Homo sapiens IQGAP1 (Ras GTPase-activating-like protein IQGAP1) [P46940] (entries 1 to 250 of 1504)

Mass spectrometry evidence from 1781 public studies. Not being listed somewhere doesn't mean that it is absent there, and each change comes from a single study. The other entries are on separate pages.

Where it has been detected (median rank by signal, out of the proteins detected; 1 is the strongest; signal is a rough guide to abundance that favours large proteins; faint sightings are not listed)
• cervical squamous cell carcinoma cells  rank 9 of 6300 (1 study)
• NCI-H1568 cells  rank 13 of 7200 (1 study)
• LM2 cells  rank 16 of 7400 (1 study)
• THP-1 macrophages (Homo sapiens with Vaccinia virus)  rank 18 of 7200 (1 study)
• OCI-Ly1 cells  rank 19 of 7900 (1 study)
• placenta barrier model  rank 19 of 7000 (1 study)
• KM12L4a cells  rank 18 of 5600 (1 study)
• trophoblast stem cells  rank 16 of 4400 (1 study)
• renal proximal tubular epithelial cells  rank 22 of 7500 (1 study)
• adipose tissue mast cells  rank 14 of 3000 (1 study)
• fibroblasts (Homo sapiens with human cytomegalovirus)  rank 21 of 6600 (1 study)
• MDA-MB-231-LM2 cells  rank 20 of 5600 (1 study)
• renal proximal tubular epithelial cells (Homo sapiens with BK polyomavirus)  rank 24 of 7500 (1 study)
• NALM-6 cells  rank 26 of 8100 (1 study)
• HFFF-TERT fibroblasts (Homo sapiens with human cytomegalovirus)  rank 23 of 5800 (1 study)
• skin mast cells  rank 17 of 2900 (1 study)
• ovarian clear cell carcinoma cells  rank 25 of 6100 (1 study)
• MCF7 and T47D cells  rank 28 of 7400 (1 study)
• HFFF-TERT fibroblasts (Homo sapiens with Vaccinia virus)  rank 28 of 6900 (2 studies, 22 to 35)
• HFFF-TERT fibroblasts  rank 28 of 6900 (2 studies, 20 to 37)
• internal thoracic artery endothelial cells  rank 19 of 3000 (1 study)
• kidney tubular epithelial cells  rank 34 of 9200 (1 study)
• SNU-C5 cells (Homo sapiens with Escherichia coli)  rank 34 of 9100 (1 study)
• HFFF-TERT fibroblasts (Homo sapiens with Human betaherpesvirus 5)  rank 30 of 7000 (2 studies, 27 to 34)
• ACH-3P cells  rank 19 of 2600 (1 study)
• pleura  rank 28 of 5500 (1 study)
• low-grade serous ovarian cancer cells  rank 22 of 3400 (1 study)
• SNU-C5 cells  rank 34 of 8000 (1 study)
• HCA2 fibroblasts  rank 17 of 2000 (1 study)
• bladder cancer cell lines  rank 27 of 4900 (1 study)
• A549-hACE2 cells (Homo sapiens with Severe acute respiratory syndrome coronavirus 2)  rank 32 of 6700 (1 study)
• Tig120 fibroblasts  rank 23 of 3500 (1 study)
• A549-hACE2 cells  rank 33 of 6700 (1 study)
• HFFF2 cells  rank 33 of 6700 (1 study)
• urothelial cells (Homo sapiens with BK polyomavirus)  rank 36 of 7500 (1 study)
• urothelial cells  rank 36 of 7500 (1 study)
• mitral valve  rank 24 of 3000 (1 study)
• luminal progenitor cells  rank 34 of 5800 (1 study)
• mesangial cells  rank 37 of 6800 (1 study)
• HFFF2 cells (Homo sapiens with Human betaherpesvirus 5)  rank 37 of 6800 (1 study)
• lymphoblastoid cells  rank 28 of 3600 (2 studies, 24 to 31)
• decidua  rank 20 of 1900 (1 study)
• 1BR3-hTERT cells  rank 40 of 7400 (1 study)
• GAMG cells  rank 39 of 7000 (2 studies, 13 to 65)
• fibroblasts (Homo sapiens with Murine respirovirus)  rank 40 of 7300 (1 study)
• LS180 cells  rank 49 of 11000 (1 study)
• osteoblasts  rank 41 of 7100 (1 study)
• LS1034 cells  rank 45 of 7900 (1 study)
• bone marrow stromal stem cells  rank 31 of 3700 (1 study)
• MRC-5 cells (Homo sapiens with Simian adenovirus Y25 with Severe acute respiratory syndrome coronavirus 2)  rank 40 of 5900 (1 study)
• HaCaT cells (Homo sapiens with Human alphaherpesvirus 1)  rank 41 of 5800 (1 study)
• MEL202 R625G-DEG cells  rank 48 of 7900 (1 study)
• H4 neuroglioma cells  rank 32 of 3500 (1 study)
• GP2d cells  rank 43 of 6200 (1 study)
• TIG-3 cells  rank 45 of 6700 (1 study)
• synovial membrane  rank 46 of 7000 (1 study)
• enteroids  rank 45 of 6300 (1 study)
• intestinal epithelial cell monolayers  rank 42 of 5500 (1 study)
• organotypic epidermis  rank 47 of 6700 (1 study)
• LM3 cells  rank 42 of 5300 (1 study)
• ML-2 cells  rank 45 of 5800 (1 study)
• cartilage chondrocytes  rank 33 of 3100 (1 study)
• macrophages  rank 36 of 3600 (2 studies, 17 to 56)
• TEX cells  rank 50 of 6800 (1 study)
• CD4+CCR6+ T cells  rank 43 of 5000 (1 study)
• iris  rank 33 of 2800 (1 study)
• giant cell tumor of bone cells  rank 54 of 7000 (1 study)
• RS4;11 cells  rank 50 of 5800 (1 study)
• SW1710 cells  rank 33 of 2500 (1 study)
• tumor  rank 52 of 6200 (1 study)
• myospheres  rank 33 of 2500 (1 study)
• retinal pigment epithelium  rank 57 of 7100 (1 study)
• Hs 578T cells  rank 52 of 5600 (2 studies, 49 to 54)
• iPSC-derived astrocytes (Homo sapiens with JC polyomavirus)  rank 60 of 7600 (1 study)
• Panc 10.05 cells  rank 51 of 5500 (1 study)
• BT-549 cells  rank 53 of 5900 (4 studies, 34 to 610)
• T2 cells  rank 48 of 4700 (1 study)
• urothelial tumor cells  rank 43 of 3700 (1 study)
• RERF-LC-KJ cells  rank 41 of 3300 (1 study)
• A549 cells (Homo sapiens with Human adenovirus C serotype 5)  rank 54 of 5600 (1 study)
• urothelial tumoroids  rank 45 of 3800 (1 study)
• ABC-1 cells  rank 42 of 3300 (1 study)
• low-grade serous ovarian carcinoma cell lines  rank 54 of 5500 (1 study)
• SK-MEL-28 cells  rank 62 of 7000 (2 studies, 30 to 94)
• OKF6/TERT1 cells  rank 48 of 4100 (1 study)
• SCC13 cells  rank 50 of 4400 (1 study)
• A549 cells (Homo sapiens with Simian adenovirus Y25 with Severe acute respiratory syndrome coronavirus 2)  rank 61 of 6400 (1 study)
• K029A cells  rank 62 of 6600 (1 study)
• HLE-B3 cells  rank 52 of 4600 (1 study)
• RC-K8 cells  rank 68 of 7800 (1 study)
• KBM-7 cells  rank 67 of 7500 (1 study)
• AC16 cells (Homo sapiens with Severe acute respiratory syndrome coronavirus 2)  rank 51 of 4400 (1 study)
• fibroblasts (Homo sapiens with Human betaherpesvirus 5)  rank 64 of 6900 (1 study)
• U251 cells  rank 57 of 5400 (3 studies, 20 to 410)
• liver sinusoidal endothelial cells  rank 64 of 6800 (1 study)
• bone marrow-derived mesenchymal stromal cells  rank 20 of 650 (1 study)
• UPMM2 cells  rank 43 of 3000 (1 study)
• JJN-3 cells  rank 73 of 8400 (1 study)
• HCCLM3 cells  rank 61 of 5800 (1 study)
• NCI-H838 cells  rank 45 of 3100 (1 study)
• memory T cells  rank 60 of 5500 (1 study)
• SNU-423 cells  rank 66 of 6600 (1 study)
• skin-derived mast cells  rank 52 of 4100 (1 study)
• HFF-1 cells (Homo sapiens with Human betaherpesvirus 5)  rank 58 of 5100 (1 study)
• HFF cells infected with parasites (Toxoplasma gondii with Homo sapiens)  rank 53 of 4000 (1 study)
• meibomian gland carcinoma cells  rank 52 of 3800 (1 study)
• SCaBER cells  rank 63 of 5400 (1 study)
• hepatic stellate cells  rank 70 of 6400 (1 study)
• WI-38 cells  rank 44 of 2500 (1 study)
• C-28/I2 cells  rank 55 of 3800 (1 study)
• pericytes  rank 72 of 6500 (1 study)
• SW1990 cells  rank 75 of 7000 (1 study)
• GSC456 glioblastoma stem cells  rank 75 of 7000 (1 study)
• UPMM3 cells  rank 51 of 3200 (1 study)
• HFE145 cells  rank 44 of 2400 (1 study)
• craniopharyngioma  rank 55 of 3600 (1 study)
• PNT1A cells  rank 67 of 5300 (1 study)
• dermal lymphatic endothelial cells  rank 63 of 4600 (1 study)
• dermal microvascular endothelial cells  rank 76 of 6700 (2 studies, 26 to 130)
• Ewing sarcoma xenograft tumors (Homo sapiens with Mus musculus)  rank 70 of 5600 (1 study)
• SiHa cells  rank 36 of 1400 (1 study)
• CHME3 cells  rank 59 of 3800 (1 study)
• BxPC-3 cells  rank 56 of 3300 (3 studies, 56 to 120)
• trophectoderm stem cells  rank 54 of 3000 (1 study)
• dental pulp stem cells  rank 65 of 4400 (1 study)
• circulating osteoprogenitor cells  rank 53 of 2900 (1 study)
• ovarian tumor  rank 85 of 7300 (3 studies, 81 to 580)
• lentoid bodies  rank 93 of 8700 (1 study)
• MDA-MB-468 cells  rank 75 of 5600 (5 studies, 45 to 270)
• 1321N1 cells  rank 100 of 11000 (1 study)
• bone marrow mesenchymal stem cells  rank 64 of 4000 (3 studies, 43 to 560)
• THP-1 cells (Homo sapiens with Mycobacterium marinum)  rank 56 of 3100 (1 study)
• Mono-Mac-6 cells  rank 79 of 6000 (1 study)
• CD3+ T cells  rank 57 of 3100 (1 study)
• proximal tubular epithelial cells  rank 83 of 6400 (1 study)
• BJ fibroblasts  rank 52 of 2500 (1 study)
• podocytes  rank 54 of 2700 (2 studies, 49 to 60)
• SGBS preadipocytes  rank 54 of 2600 (1 study)
• bronchial epithelial cells (Homo sapiens with Severe acute respiratory syndrome-related coronavirus)  rank 78 of 5400 (1 study)
• MRC-5 cells  rank 63 of 3500 (3 studies, 44 to 90)
• bronchial epithelial cells (Homo sapiens with Severe acute respiratory syndrome coronavirus 2)  rank 78 of 5400 (1 study)
• osteosarcoma cells  rank 90 of 7100 (1 study)
• H292 cells  rank 44 of 1700 (1 study)
• regulatory T cells  rank 60 of 3100 (1 study)
• gastric cancer cell lines  rank 94 of 7500 (1 study)
• SK-N-SH cells (Homo sapiens with Severe acute respiratory syndrome coronavirus 2)  rank 74 of 4600 (1 study)
• U-87 MG cells  rank 78 of 5200 (4 studies, 57 to 360)
• breast cell lines  rank 53 of 2300 (1 study)
• pancreatic neuroendocrine neoplasm  rank 92 of 7000 (1 study)
• peripheral blood mononuclear cells  rank 85 of 5900 (5 studies, 12 to 360)
• MM6 cells  rank 85 of 5900 (1 study)
• A549 cells (Homo sapiens with Influenza B virus)  rank 81 of 5300 (1 study)
• SU.86.86 cells  rank 99 of 7900 (1 study)
• SiHa cells (Homo sapiens with Human papillomavirus type 16)  rank 70 of 3900 (1 study)
• honeycomb cyst airway  rank 67 of 3500 (1 study)
• neutrophils  rank 62 of 3100 (4 studies, 42 to 190)
• TT cells  rank 100 of 8100 (1 study)
• SKOV3-IP1 cells  rank 90 of 6300 (1 study)
• induced regulatory T cells  rank 67 of 3500 (1 study)
• SaOS-2 cells  rank 95 of 7000 (1 study)
• low-density neutrophils  rank 65 of 3200 (1 study)
• A-498 cells  rank 84 of 5300 (2 studies, 56 to 110)
• naive T cells  rank 84 of 5400 (1 study)
• A549 cells (Homo sapiens with Severe acute respiratory syndrome coronavirus 2)  rank 74 of 4100 (4 studies, 31 to 380)
• umbilical artery  rank 26 of 500 (1 study)
• VM-Cub-1 cells  rank 57 of 2400 (1 study)
• N/TERT keratinocytes  rank 80 of 4700 (1 study)
• BJ-5ta cells  rank 94 of 6400 (1 study)
• thymus  rank 65 of 3100 (1 study)
• lung tumor  rank 82 of 4700 (5 studies, 24 to 350)
• Patu-T cells  rank 63 of 2800 (1 study)
• bronchial epithelial cells  rank 73 of 3700 (3 studies, 65 to 150)
• myoblasts (Homo sapiens with Zika virus)  rank 69 of 3300 (1 study)
• Caco-2 cells (Homo sapiens with Severe acute respiratory syndrome coronavirus 2)  rank 86 of 5100 (4 studies, 33 to 160)
• PL-21 cells  rank 92 of 5700 (1 study)
• conventional CD4+ T cells  rank 67 of 3000 (1 study)
• metastatic tumor  rank 56 of 2100 (1 study)
• HK-2 cells (Homo sapiens with Severe acute respiratory syndrome coronavirus 2)  rank 81 of 4300 (1 study)
• mesenchymal stem cells  rank 86 of 4800 (4 studies, 46 to 290)
• intermediate monocytes  rank 80 of 4100 (1 study)
• COR-L24 cells  rank 120 of 8500 (1 study)
• Burkitt lymphoma tumor  rank 88 of 4900 (1 study)
• U937 cells  rank 92 of 5400 (6 studies, 35 to 300)
• H226 cells  rank 71 of 3100 (1 study)
• hTERT RPE-1 cells  rank 110 of 7100 (3 studies, 27 to 360)
• KMS-34 cells  rank 87 of 4700 (1 study)
• pericytes (Homo sapiens with Human immunodeficiency virus 1 with Severe acute respiratory syndrome coronavirus 2)  rank 100 of 6500 (1 study)
• iPSC-derived myoblasts  rank 97 of 5700 (1 study)
• lung microvascular endothelial cells  rank 87 of 4600 (1 study)
• 451Lu cells  rank 81 of 4000 (1 study)
• NCI-H292 cells  rank 58 of 2000 (1 study)
• pancreatic cancer cell lines  rank 77 of 3500 (1 study)
• brain microvascular endothelial cells  rank 91 of 4900 (5 studies, 87 to 340)
• Ewing sarcoma cells  rank 110 of 7300 (1 study)
• monocytes (Homo sapiens with Zika virus)  rank 70 of 2800 (1 study)
• pancreatic tumor epithelium  rank 74 of 3200 (1 study)
• pancreatic stroma  rank 59 of 2000 (1 study)
• WM239A cells  rank 110 of 7200 (1 study)
• monocyte-derived dendritic cells  rank 61 of 2100 (1 study)
• RPTEC/TERT1 cells  rank 76 of 3300 (2 studies, 74 to 79)
• valve interstitial cells  rank 120 of 7600 (1 study)
• iPSC-derived retinal pigment epithelium  rank 120 of 7600 (1 study)
• THP-1 cells (Homo sapiens with Semliki Forest virus)  rank 97 of 4900 (1 study)
• HBEC3-KT cells  rank 94 of 4600 (1 study)
• THP-1 macrophages  rank 88 of 4000 (10 studies, middle half 57 to 270)
• acute myeloid leukemia cells  rank 91 of 4300 (1 study)
• A673 cells  rank 110 of 5900 (2 studies, 84 to 130)
• pericytes (Homo sapiens with Severe acute respiratory syndrome coronavirus 2)  rank 110 of 6500 (1 study)
• testis  rank 89 of 3900 (2 studies, 50 to 130)
• foreskin fibroblasts  rank 79 of 3000 (3 studies, 28 to 160)
• ovarian carcinoma  rank 96 of 4400 (1 study)
• activated CD4+ T cells  rank 85 of 3400 (1 study)
• iPSC-derived macrophages  rank 98 of 4500 (4 studies, 43 to 220)
• astrocytes (Homo sapiens with Severe acute respiratory syndrome coronavirus 2)  rank 110 of 5600 (1 study)
• colon mucosa  rank 90 of 3700 (4 studies, 66 to 100)
• iPSC-derived microglia  rank 100 of 4800 (4 studies, 16 to 220)
• bone marrow stromal cells  rank 80 of 2800 (2 studies, 75 to 84)
• chorionic villi  rank 51 of 1100 (2 studies, 27 to 75)
• KYSE-270 cells  rank 140 of 8300 (1 study)
• 3D bone model  rank 89 of 3300 (1 study)
• astrocytes (Homo sapiens with Human immunodeficiency virus 1 with Severe acute respiratory syndrome coronavirus 2)  rank 120 of 5600 (1 study)
• UPMD2 cells  rank 87 of 3200 (1 study)
• skin fibroblasts  rank 97 of 3900 (10 studies, middle half 58 to 180)
• NCH82 cells  rank 79 of 2600 (1 study)
• astrocytes  rank 98 of 4000 (3 studies, 79 to 280)
• SCC61 cells  rank 90 of 3300 (1 study)
• epithelium overlying fibroblastic foci  rank 79 of 2500 (1 study)
• cultured cancer cells  rank 140 of 8300 (1 study)
• NB4 cells  rank 110 of 4900 (2 studies, 71 to 150)
• A1847 cells  rank 110 of 4400 (1 study)
• KM12 cells  rank 120 of 5500 (2 studies, 41 to 200)
• SUIT-2.028 cells  rank 68 of 1700 (1 study)
• A549 cells  rank 130 of 6200 (33 studies, middle half 77 to 300)
• naive pluripotent stem cells  rank 110 of 4300 (1 study)
• CD8+ T cell clones  rank 88 of 2800 (1 study)
• prostate cancer organoids  rank 140 of 7100 (1 study)
• HFE cells  rank 68 of 1700 (1 study)
• PL45 cells  rank 83 of 2500 (1 study)
• uterine fluid  rank 82 of 2400 (1 study)
• BT-20 cells  rank 130 of 6000 (2 studies, 29 to 230)
• tumor pericytes  rank 120 of 5600 (1 study)
• endothelial cells  rank 86 of 2700 (2 studies, 20 to 150)
• ileum  rank 100 of 3500 (1 study)
• A549 cells (Homo sapiens with Influenza A virus)  rank 140 of 7100 (4 studies, 75 to 290)
• kidney tubulointerstitium  rank 140 of 6800 (1 study)
• glioblastoma stem cells  rank 92 of 2900 (2 studies, 63 to 120)
• mammary epithelial and breast cancer cell lines  rank 110 of 4300 (1 study)
• DKFZ-BT66 cells  rank 130 of 5700 (1 study)
• NCI-H929 cells  rank 160 of 8500 (1 study)
• nasal mucosa  rank 86 of 2400 (2 studies, 37 to 130)